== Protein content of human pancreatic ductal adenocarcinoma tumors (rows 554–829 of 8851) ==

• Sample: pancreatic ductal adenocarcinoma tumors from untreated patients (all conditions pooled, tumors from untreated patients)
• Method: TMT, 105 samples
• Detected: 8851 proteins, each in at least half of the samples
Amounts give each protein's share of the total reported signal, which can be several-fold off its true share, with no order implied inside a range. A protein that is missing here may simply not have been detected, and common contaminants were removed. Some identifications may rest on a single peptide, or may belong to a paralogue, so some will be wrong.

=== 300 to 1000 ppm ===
• Very long-chain specific acyl-CoA dehydrogenase, mitochondrial (ACADVL) [P49748]
• ATP-citrate synthase (ACLY) [P53396]
• Cytoplasmic aconitate hydratase (ACO1) [P21399]
• Adipogenesis regulatory factor (ADIRF) [Q15847]
• Afamin (AFM) [P43652]
• Allograft inflammatory factor 1 (AIF1) [P55008]
• Adenylate kinase isoenzyme 1 (AK1) [P00568]
• Adenylate kinase 2, mitochondrial (AK2) [P54819]
• 4-trimethylaminobutyraldehyde dehydrogenase (ALDH9A1) [P49189]
• Acidic leucine-rich nuclear phosphoprotein 32 family member B (ANP32B) [Q92688]
• DNA repair nuclease/redox regulator APEX1 (APEX1) [P27695]
• Apolipoprotein B-100 (APOB) [P04114]
• Apolipoprotein C-III (APOC3) [P02656]
• Adenine phosphoribosyltransferase (APRT) [P07741]
• Acid ceramidase (ASAH1) [Q13510]
• Argininosuccinate synthase (ASS1) [P00966]
• Sodium/potassium-transporting ATPase subunit alpha-1 (ATP1A1) [P05023]
• ATP synthase peripheral stalk subunit d, mitochondrial (ATP5PD) [O75947]
• V-type proton ATPase subunit B, brain isoform (ATP6V1B2) [P21281]
• Brain acid soluble protein 1 (BASP1) [P80723]
• Biliverdin reductase A (BLVRA) [P53004]
• Complement component C6 (C6) [P13671]
• Cullin-associated NEDD8-dissociated protein 1 (CAND1) [Q86VP6]
• Complement decay-accelerating factor (CD55) [P08174]
• CD9 antigen (CD9) [P21926]
• Hsp90 co-chaperone Cdc37 (CDC37) [Q16543]
• Cell division control protein 42 homolog (CDC42) [P60953]
• Chymotrypsin-like elastase family member 3B (CELA3B) [P08861]
• Cold-inducible RNA-binding protein (CIRBP) [Q14011]
• UMP-CMP kinase (CMPK1) [P30085]
• Coatomer subunit beta (COPB1) [P53618]
• Coatomer subunit gamma-1 (COPG1) [Q9Y678]
• Cytochrome c oxidase subunit 4 isoform 1, mitochondrial (COX4I1) [P13073]
• Catenin alpha-1 (CTNNA1) [P35221]
• Dipeptidyl peptidase 1 (CTSC) [P53634]
• Cathepsin E (CTSE) [P14091]
• Pro-cathepsin H (CTSH) [P09668]
• Cullin-1 (CUL1) [Q13616]
• Dynactin subunit 2 (DCTN2) [Q13561]
• Putative hydrolase DDAH2 (DDAH2) [O95865]
• 2,4-dienoyl-CoA reductase [(3E)-enoyl-CoA-producing], mitochondrial (DECR1) [Q16698]
• ATP-dependent RNA helicase DHX15 (DHX15) [O43143]
• ATP-dependent RNA helicase A (DHX9) [Q08211]
• Dihydrolipoyllysine-residue succinyltransferase component of 2-oxoglutarate dehydrogenase complex, mitochondrial (DLST) [P36957]
• DnaJ homolog subfamily C member 11 (DNAJC11) [Q9NVH1]
• Dipeptidyl peptidase 3 (DPP3) [Q9NY33]
• Endothelial differentiation-related factor 1 (EDF1) [O60869]
• EH domain-containing protein 2 (EHD2) [Q9NZN4]
• Eukaryotic initiation factor 4A-I (EIF4A1) [P60842]
• Eukaryotic initiation factor 4A-III (EIF4A3) [P38919]
• Eukaryotic translation initiation factor 4H (EIF4H) [Q15056]
• Elongin-B (ELOB) [Q15370]
• EMILIN-1 (EMILIN1) [Q9Y6C2]
• Echinoderm microtubule-associated protein-like 4 (EML4) [Q9HC35]
• ENSG00000159403
• Band 4.1-like protein 2 (EPB41L2) [O43491]
• Bifunctional glutamate/proline--tRNA ligase (EPRS1) [P07814]
• ERO1-like protein alpha (ERO1A) [Q96HE7]
• Electron transfer flavoprotein subunit beta (ETFB) [P38117]
• Fatty acid synthase (FASN) [P49327]
• rRNA 2'-O-methyltransferase fibrillarin (FBL) [P22087]
• Fermitin family homolog 2 (FERMT2) [Q96AC1]
• Fumarate hydratase, mitochondrial (FH) [P07954]
• Peptidyl-prolyl cis-trans isomerase FKBP4 (FKBP4) [Q02790]
• Filamin-C (FLNC) [Q14315]
• Glucose-6-phosphate 1-dehydrogenase (G6PD) [P11413]
• Lysosomal alpha-glucosidase (GAA) [P10253]
• Glyoxalase domain-containing protein 4 (GLOD4) [Q9HC38]
• Golgin subfamily B member 1 (GOLGB1) [Q14789]
• Glutathione S-transferase kappa 1 (GSTK1) [Q9Y2Q3]
• Hydroxyacyl-coenzyme A dehydrogenase, mitochondrial (HADH) [Q16836]
• Hematopoietic lineage cell-specific protein (HCLS1) [P14317]
• High mobility group nucleosome-binding domain-containing protein 4 (HMGN4) [O00479]
• Histamine N-methyltransferase (HNMT) [P50135]
• Heterogeneous nuclear ribonucleoprotein H (HNRNPH1) [P31943]
• Heterogeneous nuclear ribonucleoprotein R (HNRNPR) [O43390]
• Heterogeneous nuclear ribonucleoprotein U-like protein 1 (HNRNPUL1) [Q9BUJ2]
• Gamma-interferon-inducible protein 16 (IFI16) [Q16666]
• Immunoglobulin heavy variable 3-7 (IGHV3-7) [P01780]
• MICOS complex subunit MIC60 (IMMT) [Q16891]
• Integrin alpha-V (ITGAV) [P06756]
• Integrin beta-2 (ITGB2) [P05107]
• Junction plakoglobin (JUP) [P14923]
• BTB/POZ domain-containing protein KCTD12 (KCTD12) [Q96CX2]
• Kinesin-1 heavy chain (KIF5B) [P33176]
• LIM and senescent cell antigen-like-containing domain protein 1 (LIMS1) [P48059]
• Protein ERGIC-53 (LMAN1) [P49257]
• LIM and cysteine-rich domains protein 1 (LMCD1) [Q9NZU5]
• Prolow-density lipoprotein receptor-related protein 1 (LRP1) [Q07954]
• Acyl-protein thioesterase 1 (LYPLA1) [O75608]
• Core histone macro-H2A.2 (MACROH2A2) [Q9P0M6]
• Mesencephalic astrocyte-derived neurotrophic factor (MANF) [P55145]
• Microtubule-associated protein RP/EB family member 1 (MAPRE1) [Q15691]
• Myristoylated alanine-rich C-kinase substrate (MARCKS) [P29966]
• Matrix-remodeling-associated protein 5 (MXRA5) [Q9NR99]
• Myosin light chain kinase, smooth muscle (MYLK) [Q15746]
• Protein Niban 2 (NIBAN2) [Q96TA1]
• Puromycin-sensitive aminopeptidase (NPEPPS) [P55786]
• NSFL1 cofactor p47 (NSFL1C) [Q9UNZ2]
• Obg-like ATPase 1 (OLA1) [Q9NTK5]
• tRNA N6-adenosine threonylcarbamoyltransferase (OSGEP) [Q9NPF4]
• Alpha-parvin (PARVA) [Q9NVD7]
• Poly(rC)-binding protein 2 (PCBP2) [Q15366]
• Protein-L-isoaspartate(D-aspartate) O-methyltransferase (PCMT1) [P22061]
• Protein disulfide-isomerase A2 (PDIA2) [Q13087]
• PDZ and LIM domain protein 4 (PDLIM4) [P50479]
• ATP-dependent 6-phosphofructokinase, liver type (PFKL) [P17858]
• Phosphopentomutase (PGM2) [Q96G03]
• D-3-phosphoglycerate dehydrogenase (PHGDH) [O43175]
• Polymeric immunoglobulin receptor (PIGR) [P01833]
• Purine nucleoside phosphorylase (PNP) [P00491]
• DNA-dependent protein kinase catalytic subunit (PRKDC) [P78527]
• Peripherin (PRPH) [P41219]
• Protein PRRC1 (PRRC1) [Q96M27]
• Serine protease 1 (PRSS1) [P07477]
• Trypsin-2 (PRSS2) [P07478]
• Transcriptional activator protein Pur-alpha (PURA) [Q00577]
• Ras-related protein Rab-10 (RAB10) [P61026]
• Ras-related protein Rab-7a (RAB7A) [P51149]
• Retinoblastoma-binding protein 5 (RBBP5) [Q15291]
• RNA-binding protein 3 (RBM3) [P98179]
• Protein RCC2 (RCC2) [Q9P258]
• ATP-dependent DNA helicase Q1 (RECQL) [P46063]
• Large ribosomal subunit protein eL18 (RPL18) [Q07020]
• Large ribosomal subunit protein eL24 (RPL24) [P83731]
• Large ribosomal subunit protein eL43 (RPL37A) [P61513]
• Large ribosomal subunit protein uL4 (RPL4) [P36578]
• Large ribosomal subunit protein uL6 (RPL9) [P32969]
• Small ribosomal subunit protein eS24 (RPS24) [P62847]
• Small ribosomal subunit protein uS14 (RPS29) [P62273]
• RNA-splicing ligase RtcB homolog (RTCB) [Q9Y3I0]
• RNA transcription, translation and transport factor protein (RTRAF) [Q9Y224]
• Deoxynucleoside triphosphate triphosphohydrolase SAMHD1 (SAMHD1) [Q9Y3Z3]
• Serine--tRNA ligase, cytoplasmic (SARS1) [P49591]
• Protein SEC13 homolog (SEC13) [P55735]
• Vesicle-trafficking protein SEC22b (SEC22B) [O75396]
• Protein transport protein Sec31A (SEC31A) [O94979]
• Serpin B5 (SERPINB5) [P36952]
• Serpin B6 (SERPINB6) [P35237]
• Splicing factor 3B subunit 2 (SF3B2) [Q13435]
• S-phase kinase-associated protein 1 (SKP1) [P63208]
• STE20-like serine/threonine-protein kinase (SLK) [Q9H2G2]
• Small nuclear ribonucleoprotein Sm D3 (SNRPD3) [P62318]
• Sorting nexin-3 (SNX3) [O60493]
• Sorting nexin-6 (SNX6) [Q9UNH7]
• Dolichyl-diphosphooligosaccharide--protein glycosyltransferase subunit STT3A (STT3A) [P46977]
• Syntaxin-binding protein 2 (STXBP2) [Q15833]
• Activated RNA polymerase II transcriptional coactivator p15 (SUB1) [P53999]
• Succinate--CoA ligase [GDP-forming] subunit beta, mitochondrial (SUCLG2) [Q96I99]
• Synaptopodin-2 (SYNPO2) [Q9UMS6]
• Threonine--tRNA ligase 1, cytoplasmic (TARS1) [P26639]
• Tubulin-specific chaperone A (TBCA) [O75347]
• Transforming growth factor beta-1-induced transcript 1 protein (TGFB1I1) [O43294]
• Metalloproteinase inhibitor 1 (TIMP1) [P01033]
• Transmembrane emp24 domain-containing protein 10 (TMED10) [P49755]
• Transmembrane emp24 domain-containing protein 2 (TMED2) [Q15363]
• 182 kDa tankyrase-1-binding protein (TNKS1BP1) [Q9C0C2]
• Tripeptidyl-peptidase 2 (TPP2) [P29144]
• Nucleoprotein TPR (TPR) [P12270]
• Uveal autoantigen with coiled-coil domains and ankyrin repeats (UACA) [Q9BZF9]
• UDP-glucose 6-dehydrogenase (UGDH) [O60701]
• General vesicular transport factor p115 (USO1) [O60763]
• Ubiquitin carboxyl-terminal hydrolase 14 (USP14) [P54578]
• Ubiquitin carboxyl-terminal hydrolase 5 (USP5) [P45974]
• Vesicle-associated membrane protein-associated protein A (VAPA) [Q9P0L0]
• Vacuolar protein sorting-associated protein 29 (VPS29) [Q9UBQ0]
• Tryptophan--tRNA ligase, cytoplasmic (WARS1) [P23381]

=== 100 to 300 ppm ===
• Putative protein-lysine deacylase ABHD14B (ABHD14B) [Q96IU4]
• Double-stranded RNA-specific adenosine deaminase (ADAR) [P55265]
• Proteasomal ubiquitin receptor ADRM1 (ADRM1) [Q16186]
• Agrin (AGRN) [O00468]
• A-kinase anchor protein 12 (AKAP12) [Q02952]
• AP-1 complex subunit gamma-1 (AP1G1) [O43747]
• AP-2 complex subunit beta (AP2B1) [P63010]
• AP-2 complex subunit mu (AP2M1) [Q96CW1]
• Actin-related protein 2/3 complex subunit 1B (ARPC1B) [O15143]
• Sarcoplasmic/endoplasmic reticulum calcium ATPase 2 (ATP2A2) [P16615]
• ATP synthase peripheral stalk subunit F6, mitochondrial (ATP5PF) [P18859]
• Barrier-to-autointegration factor (BANF1) [O75531]
• Bcl-2-associated transcription factor 1 (BCLAF1) [Q9NYF8]
• Dehydrogenase/reductase SDR family member 6 (BDH2) [Q9BUT1]
• Complement C1s subcomponent (C1S) [P09871]
• Calcyclin-binding protein (CACYBP) [Q9HB71]
• Caprin-1 (CAPRIN1) [Q14444]
• Caveolin-1 (CAV1) [Q03135]
• Charged multivesicular body protein 4b (CHMP4B) [Q9H444]
• 2',3'-cyclic-nucleotide 3'-phosphodiesterase (CNP) [P09543]
• Collagen alpha-1(XI) chain (COL11A1) [P12107]
• Collagen alpha-1(III) chain (COL3A1) [P02461]
• Cytochrome c oxidase subunit 5B, mitochondrial (COX5B) [P10606]
• Cytochrome c oxidase subunit 6C (COX6C) [P09669]
• NADH-cytochrome b5 reductase 3 (CYB5R3) [P00387]
• CYFIP-related Rac1 interactor B (CYRIB) [Q9NUQ9]
• Drebrin (DBN1) [Q16643]
• DNA damage-binding protein 1 (DDB1) [Q16531]
• Early endosome antigen 1 (EEA1) [Q15075]
• EF-hand domain-containing protein D2 (EFHD2) [Q96C19]
• Eukaryotic translation initiation factor 4 gamma 1 (EIF4G1) [Q04637]
• Neutrophil elastase (ELANE) [P08246]
• ENSG00000275395
• Enhancer of rudimentary homolog (ERH) [P84090]
• Coagulation factor XII (F12) [P00748]
• Rab GDP dissociation inhibitor alpha (GDI1) [P31150]
• Glutamine--fructose-6-phosphate aminotransferase [isomerizing] 1 (GFPT1) [Q06210]
• Glutathione hydrolase 5 proenzyme (GGT5) [P36269]
• Guanine nucleotide-binding protein G(I)/G(S)/G(O) subunit gamma-12 (GNG12) [Q9UBI6]
• Guanine nucleotide-binding protein G(I)/G(S)/G(O) subunit gamma-5 (GNG5) [P63218]
• Transmembrane glycoprotein NMB (GPNMB) [Q14956]
• Glutathione S-transferase Mu 3 (GSTM3) [P21266]
• High mobility group protein B2 (HMGB2) [P26583]
• Very-long-chain 3-oxoacyl-CoA reductase (HSD17B12) [Q53GQ0]
• Peroxisomal multifunctional enzyme type 2 (HSD17B4) [P51659]
• Isocitrate dehydrogenase [NAD] subunit alpha, mitochondrial (IDH3A) [P50213]
• Interleukin enhancer-binding factor 2 (ILF2) [Q12905]
• Importin subunit beta-1 (KPNB1) [Q14974]
• Ladinin-1 (LAD1) [O00515]
• Leucine--tRNA ligase, cytoplasmic (LARS1) [Q9P2J5]
• Latent-transforming growth factor beta-binding protein 1 (LTBP1) [Q14766]
• Latexin (LXN) [Q9BS40]
• LRP chaperone MESD (MESD) [Q14696]
• Cytochrome c oxidase subunit 2 (MT-CO2) [P00403]
• Mucin-1 (MUC1) [P15941]
• Platelet-activating factor acetylhydrolase IB subunit beta (PAFAH1B1) [P43034]
• 28 kDa heat- and acid-stable phosphoprotein (PDAP1) [Q13442]
• PDZ and LIM domain protein 3 (PDLIM3) [Q53GG5]
• Xaa-Pro dipeptidase (PEPD) [P12955]
• Prefoldin subunit 1 (PFDN1) [O60925]
• ATP-dependent 6-phosphofructokinase, platelet type (PFKP) [Q01813]
• Profilin-2 (PFN2) [P35080]
• 6-phosphogluconolactonase (PGLS) [O95336]
• Phospholipase A2 (PLA2G1B) [P04054]
• Pinin (PNN) [Q9H307]
• Palmitoyl-protein thioesterase 1 (PPT1) [P50897]
• Proteasome subunit alpha type-5 (PSMA5) [P28066]
• Proteasome subunit beta type-1 (PSMB1) [P20618]
• Proteasome subunit beta type-3 (PSMB3) [P49720]
• Proteasome subunit beta type-7 (PSMB7) [Q99436]
• Proteasome subunit beta type-8 (PSMB8) [P28062]
• 26S proteasome regulatory subunit 6B (PSMC4) [P43686]
• Ras-related protein Rab-14 (RAB14) [P61106]
• RNA-binding protein 26 (RBM26) [Q5T8P6]
• Receptor expression-enhancing protein 5 (REEP5) [Q00765]
• Eosinophil cationic protein (RNASE3) [P12724]
• Aminopeptidase B (RNPEP) [Q9H4A4]
• Large ribosomal subunit protein eL14 (RPL14) [P50914]
• Large ribosomal subunit protein uL14 (RPL23) [P62829]
• Large ribosomal subunit protein uL15 (RPL27A) [P46776]
• Large ribosomal subunit protein eL29 (RPL29) [P47914]
• Ribosomal protein uL3-like (RPL3L) [Q92901]
• Dolichyl-diphosphooligosaccharide--protein glycosyltransferase subunit 2 (RPN2) [P04844]
• Small ribosomal subunit protein uS10 (RPS20) [P60866]
• Small ribosomal subunit protein eS4, X isoform (RPS4X) [P62701]
• Reticulon-4 (RTN4) [Q9NQC3]
• RuvB-like 1 (RUVBL1) [Q9Y265]
• Protein S100-A16 (S100A16) [Q96FQ6]
• Lysosome membrane protein 2 (SCARB2) [Q14108]
• Sciellin (SCEL) [O95171]
• Succinate dehydrogenase [ubiquinone] flavoprotein subunit, mitochondrial (SDHA) [P31040]
• Septin-11 (SEPTIN11) [Q9NVA2]
• Alpha-2-antiplasmin (SERPINF2) [P08697]
• Mitochondrial adenyl nucleotide antiporter SLC25A24 (SLC25A24) [Q6NUK1]
• U1 small nuclear ribonucleoprotein A (SNRPA) [P09012]
• Sorting nexin-9 (SNX9) [Q9Y5X1]
• Sorbin and SH3 domain-containing protein 2 (SORBS2) [O94875]
• Signal peptidase complex subunit 2 (SPCS2) [Q15005]
• Serine/arginine-rich splicing factor 7 (SRSF7) [Q16629]
• Lupus La protein (SSB) [P05455]
• Signal transducer and activator of transcription 1-alpha/beta (STAT1) [P42224]
• Succinate--CoA ligase [ADP-forming] subunit beta, mitochondrial (SUCLA2) [Q9P2R7]
• Switch-associated protein 70 (SWAP70) [Q9UH65]
• Tubulin-folding cofactor B (TBCB) [Q99426]
• Tropomodulin-3 (TMOD3) [Q9NYL9]
• Twinfilin-1 (TWF1) [Q12792]
• NEDD8-conjugating enzyme Ubc12 (UBE2M) [P61081]
• Non-selective voltage-gated ion channel VDAC3 (VDAC3) [Q9Y277]
• Xaa-Pro aminopeptidase 1 (XPNPEP1) [Q9NQW7]